Effect of NADP+ on proteins co-purifying with FLAG-PYROXD1 from human HEK293 cells

PYROXD1 is a flavoprotein oxidoreductase, mutated in some human myopathies, that binds the tRNA ligase complex and is thought to shield it from oxidative inactivation by oxidizing NAD(P)H bound to the complex. FLAG-PYROXD1 was immunoprecipitated from HEK293 cells with or without NADP+ included, to see which associations depend on the dinucleotide.

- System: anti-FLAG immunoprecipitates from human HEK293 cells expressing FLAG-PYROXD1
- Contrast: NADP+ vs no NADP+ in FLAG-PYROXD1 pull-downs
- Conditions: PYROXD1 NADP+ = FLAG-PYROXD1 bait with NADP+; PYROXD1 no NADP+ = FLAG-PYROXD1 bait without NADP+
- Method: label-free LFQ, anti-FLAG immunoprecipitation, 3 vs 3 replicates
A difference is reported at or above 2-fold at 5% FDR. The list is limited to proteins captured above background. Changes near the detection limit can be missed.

Of 1161 proteins tested, 4 were higher and 1 lower in “PYROXD1 NADP+” than in “PYROXD1 no NADP+”.

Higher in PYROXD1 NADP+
- Protein FAM98B (FAM98B)  14-fold, 3/3 agree
- RNA-splicing ligase RtcB homolog (RTCB)  4.1-fold, 3/3 agree
- RNA transcription, translation and transport factor protein (RTRAF)  2.8-fold, 3/3 agree
- ATP-dependent RNA helicase DDX1 (DDX1)  2.3-fold, 3/3 agree

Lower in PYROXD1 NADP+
- Bifunctional methylenetetrahydrofolate dehydrogenase/cyclohydrolase, mitochondrial (MTHFD2)  8.4-fold, 3/3 agree

The proteins gained with NADP+ are all members of the tRNA ligase complex: RTCB, DDX1, RTRAF and FAM98B. The NAD(P)-dependent enzyme MTHFD2 goes the other way, co-purifying less when NADP+ is present.